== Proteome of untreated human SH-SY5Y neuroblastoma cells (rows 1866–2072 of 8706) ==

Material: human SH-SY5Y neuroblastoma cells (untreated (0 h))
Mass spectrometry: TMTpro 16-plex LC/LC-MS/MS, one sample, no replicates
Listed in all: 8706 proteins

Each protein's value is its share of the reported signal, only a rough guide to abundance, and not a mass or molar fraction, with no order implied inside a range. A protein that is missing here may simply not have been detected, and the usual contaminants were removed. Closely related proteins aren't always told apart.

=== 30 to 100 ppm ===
A0A142I7X2 – NUP98/PHF23 fusion 2 protein
AARS2 – Alanine--tRNA ligase, mitochondrial [Q5JTZ9]
ABI2 – Abl interactor 2 [Q9NYB9]
ACACA – Acetyl-CoA carboxylase 1 [Q13085]
ACO1 – Cytoplasmic aconitate hydratase [P21399]
ACOT1 – Acyl-coenzyme A thioesterase 1 [Q86TX2]
AHCYL2 – Adenosylhomocysteinase 3 [Q96HN2]
ALDH3A2 – Aldehyde dehydrogenase family 3 member A2 [P51648]
ALDH6A1 – Methylmalonate-semialdehyde/malonate-semialdehyde dehydrogenase [acylating], mitochondrial [Q02252]
ALDH9A1 – 4-trimethylaminobutyraldehyde dehydrogenase [P49189]
ALKBH5 – RNA demethylase ALKBH5 [Q6P6C2]
AMPD2 – AMP deaminase 2 [Q01433]
ARID1B – AT-rich interactive domain-containing protein 1B [A0A3F2YNW7]
ARID4B – AT-rich interactive domain-containing protein 4B [Q4LE39]
ARPC5L – Actin-related protein 2/3 complex subunit 5-like protein [Q9BPX5]
ARVCF – Splicing regulator ARVCF [O00192]
ASNS – Asparagine synthetase [glutamine-hydrolyzing] [P08243]
ATAD2 – ATPase family AAA domain-containing protein 2 [Q6PL18]
ATL1 – Atlastin-1 [Q8WXF7]
ATP13A1 – Endoplasmic reticulum transmembrane helix translocase [Q9HD20]
B4DLN1 – cDNA FLJ60124, highly similar to Mitochondrial dicarboxylate carrier
B7Z6M0 – Peptidylprolyl isomerase
BCKDHA – 2-oxoisovalerate dehydrogenase subunit alpha, mitochondrial [P12694]
BOD1L1 – Biorientation of chromosomes in cell division protein 1-like 1 [Q8NFC6]
CCDC47 – PAT complex subunit CCDC47 [Q96A33]
CCDC86 – Coiled-coil domain-containing protein 86 [Q9H6F5]
CCDC9 – Coiled-coil domain-containing protein 9 [A0A2R8Y4Z8]
CD47 – Leukocyte surface antigen CD47 [Q08722]
CEP44 – Centrosomal protein of 44 kDa [Q9C0F1]
CHMP1A – Charged multivesicular body protein 1a [Q9HD42]
CLINT1 – Clathrin interactor 1 [Q14677]
CLP1 – Polyribonucleotide 5'-hydroxyl-kinase Clp1 [Q92989]
COMMD8 – COMM domain-containing protein 8 [Q9NX08]
COPB1 – Coatomer subunit beta [P53618]
COPS2 – COP9 signalosome complex subunit 2 [P61201]
CPE – Carboxypeptidase E [P16870]
CPEB2 – Cytoplasmic polyadenylation element-binding protein 2 [Q7Z5Q1]
CPNE1 – Copine-1 [Q99829]
CPT1A – Carnitine O-palmitoyltransferase 1, liver isoform [P50416]
CSNK1D – Casein kinase I isoform delta [P48730]
CSTF1 – Cleavage stimulation factor subunit 1 [Q05048]
CUL5 – Cullin-5 [Q93034]
CWF19L1 – CWF19-like protein 1 [Q69YN2]
CYB5R3 – NADH-cytochrome b5 reductase 3 [P00387]
DAP3 – Small ribosomal subunit protein mS29 [P51398]
DCAF7 – DDB1- and CUL4-associated factor 7 [P61962]
DDAH1 – N(G),N(G)-dimethylarginine dimethylaminohydrolase 1 [O94760]
DDX52 – Probable ATP-dependent RNA helicase DDX52 [Q9Y2R4]
DDX54 – ATP-dependent RNA helicase DDX54 [Q8TDD1]
DHCR24 – Delta(24)-sterol reductase [Q15392]
DHX16 – Pre-mRNA-splicing factor ATP-dependent RNA helicase DHX16 [O60231]
DNAJB11 – DnaJ homolog subfamily B member 11 [Q9UBS4]
DNAJC3 – DnaJ homolog subfamily C member 3 [Q13217]
DYNC1I1 – Cytoplasmic dynein 1 intermediate chain 1 [O14576]
EARS2 – Nondiscriminating glutamyl-tRNA synthetase EARS2, mitochondrial [Q5JPH6]
EIF4E – Eukaryotic translation initiation factor 4E [P06730]
ELP3 – Elongator complex protein 3 [Q9H9T3]
FANCI – Fanconi anemia group I protein [Q9NVI1]
FERMT2 – Fermitin family homolog 2 [Q96AC1]
FKBP8 – Peptidyl-prolyl cis-trans isomerase FKBP8 [Q14318]
GATB – Glutamyl-tRNA(Gln) amidotransferase subunit B, mitochondrial [O75879]
GCC2 – GRIP and coiled-coil domain-containing protein 2 [Q8IWJ2]
GLCCI1 – Glucocorticoid-induced transcript 1 protein [Q86VQ1]
GMPR2 – GMP reductase 2 [Q9P2T1]
GNAQ – Guanine nucleotide-binding protein G(q) subunit alpha [P50148]
GNPAT – Dihydroxyacetone phosphate acyltransferase [O15228]
GOLIM4 – Golgi integral membrane protein 4 [O00461]
GPATCH4 – G patch domain-containing protein 4 [Q5T3I0]
GPATCH8 – G patch domain-containing protein 8 [Q9UKJ3]
GPC6 – Glypican-6 [Q9Y625]
GRHPR – Glyoxylate reductase/hydroxypyruvate reductase [Q9UBQ7]
GTF3C2 – General transcription factor 3C polypeptide 2 [Q8WUA4]
HAND2 – Heart- and neural crest derivatives-expressed protein 2 [P61296]
HDX – Highly divergent homeobox [Q7Z353]
HELLS – Lymphoid-specific helicase [Q9NRZ9]
HM13 – Signal peptide peptidase [Q8TCT9]
HSD17B8 – (3R)-3-hydroxyacyl-CoA dehydrogenase [Q92506]
HSDL1 – Inactive hydroxysteroid dehydrogenase-like protein 1 [Q3SXM5]
KIF13B – Kinesin-like protein KIF13B [Q9NQT8]
LIG4 – DNA ligase 4 [P49917]
LOC127814297 – RNA-binding protein 27 [U3KPZ7]
LTV1 – Protein LTV1 homolog [Q96GA3]
LYAR – Cell growth-regulating nucleolar protein [Q9NX58]
MBD2 – Methyl-CpG-binding domain protein 2 [Q9UBB5]
MGEA5_103577868_946aa
MORC2 – ATPase MORC2 [Q9Y6X9]
MRPL14 – Large ribosomal subunit protein uL14m [Q6P1L8]
MRPL2 – Large ribosomal subunit protein uL2m [Q5T653]
MRPL27 – Large ribosomal subunit protein bL27m [Q9P0M9]
MRPL40 – Large ribosomal subunit protein mL40 [Q9NQ50]
MRPL46 – Large ribosomal subunit protein mL46 [Q9H2W6]
MRPL49 – Large ribosomal subunit protein mL49 [Q13405]
MRPS26 – Small ribosomal subunit protein mS26 [Q9BYN8]
MTG1 – Mitochondrial ribosome-associated GTPase 1 [Q9BT17]
MYO18A – Unconventional myosin-XVIIIa [Q92614]
NAA25 – N-alpha-acetyltransferase 25, NatB auxiliary subunit [Q14CX7]
NCAPD2 – Condensin complex subunit 1 [Q15021]
NDC1 – Nucleoporin NDC1 [Q9BTX1]
NDUFAF4 – NADH dehydrogenase [ubiquinone] 1 alpha subcomplex assembly factor 4 [Q9P032]
NDUFAF7 – Protein arginine methyltransferase NDUFAF7, mitochondrial [Q7L592]
NDUFS6 – NADH dehydrogenase [ubiquinone] iron-sulfur protein 6, mitochondrial [O75380]
NFYC – Nuclear transcription factor Y subunit gamma [Q13952]
NIPBL – Nipped-B-like protein [Q6KC79]
NOL7 – U3 small nucleolar RNA-associated protein NOL7 [Q9UMY1]
NT5DC2 – 5'-nucleotidase domain-containing protein 2 [Q9H857]
NUP205 – Nuclear pore complex protein Nup205 [Q92621]
NUP88 – Nuclear pore complex protein Nup88 [Q99567]
NXF1 – Nuclear RNA export factor 1 [Q9UBU9]
OGA – Protein O-GlcNAcase [O60502]
OXSR1 – Serine/threonine-protein kinase OSR1 [O95747]
PACSIN2 – Protein kinase C and casein kinase substrate in neurons protein 2 [Q9UNF0]
PARN – Poly(A)-specific ribonuclease PARN [O95453]
PBK – Lymphokine-activated killer T-cell-originated protein kinase [Q96KB5]
PCBP4 – Poly(rC)-binding protein 4 [P57723]
PDCD10 – Programmed cell death protein 10 [Q9BUL8]
PDE4B – 3',5'-cyclic-AMP phosphodiesterase 4B [Q07343]
PDHX – Pyruvate dehydrogenase protein X component, mitochondrial [O00330]
PDK3 – [Pyruvate dehydrogenase (acetyl-transferring)] kinase isozyme 3, mitochondrial [Q15120]
PEF1 – Peflin [Q9UBV8]
PFKL – ATP-dependent 6-phosphofructokinase, liver type [P17858]
PHIP – PH-interacting protein [Q8WWQ0]
PHRF1 – PHD and RING finger domain-containing protein 1 [Q9P1Y6]
PITHD1 – PITH domain-containing protein 1 [Q9GZP4]
PNPT1 – Polyribonucleotide nucleotidyltransferase 1, mitochondrial [Q8TCS8]
POGLUT3 – Protein O-glucosyltransferase 3 [Q7Z4H8]
POLA1 – DNA polymerase alpha catalytic subunit [P09884]
POLR2E – DNA-directed RNA polymerases I, II, and III subunit RPABC1 [P19388]
POLR2G – DNA-directed RNA polymerase II subunit RPB7 [P62487]
POLR2H – DNA-directed RNA polymerases I, II, and III subunit RPABC3 [P52434]
PPP1R7 – Protein phosphatase 1 regulatory subunit 7 [Q15435]
PPP2R2A – Serine/threonine-protein phosphatase 2A 55 kDa regulatory subunit B alpha isoform [P63151]
PRORP – Mitochondrial ribonuclease P catalytic subunit [O15091]
PSMA8 – Proteasome subunit alpha-type 8 [Q8TAA3]
PSMD11 – 26S proteasome non-ATPase regulatory subunit 11 [O00231]
PSMD5 – 26S proteasome non-ATPase regulatory subunit 5 [Q16401]
PTK2 – Focal adhesion kinase 1 [Q05397]
PTK6 – Protein-tyrosine kinase 6 [Q13882]
PTPN1 – Tyrosine-protein phosphatase non-receptor type 1 [P18031]
PTPN12 – Tyrosine-protein phosphatase non-receptor type 12 [Q05209]
PUM2 – Pumilio homolog 2 [Q8TB72]
PURB – Transcriptional regulator protein Pur-beta [Q96QR8]
Q5IBP5 – AKAP9-BRAF fusion protein
Q6ZQU3 – cDNA FLJ46889 fis, clone UTERU3017995, highly similar to Homo sapiens likely ortholog of rat p47 (p47)
Q6ZSA6 – RING-type E3 ubiquitin transferase
RABL3 – Rab-like protein 3 [Q5HYI8]
RAVER1 – Ribonucleoprotein PTB-binding 1 [E9PAU2]
RBM27 – RNA-binding protein 27 [Q9P2N5]
RBM3 – RNA-binding protein 3 [P98179]
RBM34 – RNA-binding protein 34 [P42696]
RDH11 – Retinol dehydrogenase 11 [Q8TC12]
RELA – Transcription factor p65 [Q04206]
RFC3 – Replication factor C subunit 3 [P40938]
RHOT2 – Mitochondrial Rho GTPase 2 [Q8IXI1]
RPAP3 – RNA polymerase II-associated protein 3 [Q9H6T3]
RPL26 – Large ribosomal subunit protein uL24 [P61254]
RPL37A – Large ribosomal subunit protein eL43 [P61513]
RRP1B – Ribosomal RNA processing protein 1 homolog B [Q14684]
SACS – Sacsin [Q9NZJ4]
SAP30BP – SAP30-binding protein [Q9UHR5]
SAR1B – Small COPII coat GTPase SAR1B [Q9Y6B6]
SEC24C – Protein transport protein Sec24C [P53992]
SF3B6 – Splicing factor 3B subunit 6 [Q9Y3B4]
SH3GL2 – Endophilin-A1 [Q99962]
SH3GLB2 – Endophilin-B2 [Q9NR46]
SIN3A – Paired amphipathic helix protein Sin3a [Q96ST3]
SKIC2 – Superkiller complex protein 2 [Q15477]
SKIC8 – Superkiller complex protein 8 [Q9GZS3]
SMC5 – Structural maintenance of chromosomes protein 5 [Q8IY18]
SNF8 – Vacuolar-sorting protein SNF8 [Q96H20]
SRM – Spermidine synthase [P19623]
STX12 – Syntaxin-12 [Q86Y82]
STXBP1 – Syntaxin-binding protein 1 [P61764]
SWAP70 – Switch-associated protein 70 [Q9UH65]
SYAP1 – Synapse-associated protein 1 [Q96A49]
TBCC – Tubulin-specific chaperone C [Q15814]
TCEAL3 – Transcription elongation factor A protein-like 3 [Q969E4]
TCEAL5 – Transcription elongation factor A protein-like 5 [Q5H9L2]
TECR – Very-long-chain enoyl-CoA reductase [Q9NZ01]
TERF2IP – Telomeric repeat-binding factor 2-interacting protein 1 [Q9NYB0]
THOC1 – THO complex subunit 1 [Q96FV9]
TJP1 – Tight junction protein 1 [Q07157]
TLE1 – Transducin-like enhancer protein 1 [Q04724]
TLE4 – Transducin-like enhancer protein 4 [Q04727]
TMEM109 – Voltage-gated monoatomic cation channel TMEM109 [Q9BVC6]
TMEM230 – Transmembrane protein 230 [Q96A57]
TMX2 – Thioredoxin-related transmembrane protein 2 [Q9Y320]
TOGARAM1 – TOG array regulator of axonemal microtubules protein 1 [Q9Y4F4]
TOLLIP – Toll-interacting protein [Q9H0E2]
TOX4 – TOX high mobility group box family member 4 [O94842]
TPX2 – Targeting protein for Xklp2 [Q9ULW0]
TSC22D3 – TSC22 domain family protein 3 [Q99576]
TWF1 – Twinfilin-1 [Q12792]
UBL4A – Ubiquitin-like protein 4A [P11441]
UBQLN1 – Ubiquilin-1 [Q9UMX0]
UBXN7 – UBX domain-containing protein 7 [O94888]
uc001nrz.1 – Homo sapiens ribosomal protein, large, P0 pseudogene 2 (RPLP0P2), non-coding RNA.
USP36 – Ubiquitin carboxyl-terminal hydrolase 36 [Q9P275]
UTP14A – U3 small nucleolar RNA-associated protein 14 homolog A [Q9BVJ6]
WAPL – Wings apart-like protein homolog [Q7Z5K2]
WASF2 – Actin-binding protein WASF2 [Q9Y6W5]
WBP11 – WW domain-binding protein 11 [Q9Y2W2]
WDR26 – WD repeat-containing protein 26 [Q9H7D7]
WUGSC – HCG15392, isoform CRA_b [O95014]
XPO5 – Exportin-5 [Q9HAV4]
YES1 – Tyrosine-protein kinase Yes [P07947]
YKT6 – Synaptobrevin homolog YKT6 [O15498]
ZW10 – Centromere/kinetochore protein zw10 homolog [O43264]